## Os07g0680300 protein (Os07g0680300), Oryza sativa

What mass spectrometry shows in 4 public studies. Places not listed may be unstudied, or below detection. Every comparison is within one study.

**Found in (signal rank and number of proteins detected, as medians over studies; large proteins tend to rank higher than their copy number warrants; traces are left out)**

* leaf: rank 1700 of 7800 (3 studies, 660 to 6600)
* seedling: rank 1800 of 4200 (1 study)
* seed: rank 2500 of 6000 (1 study)

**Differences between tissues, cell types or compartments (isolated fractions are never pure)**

* seed vs leaf — Oryza sativa — 1.6× lower (n=3)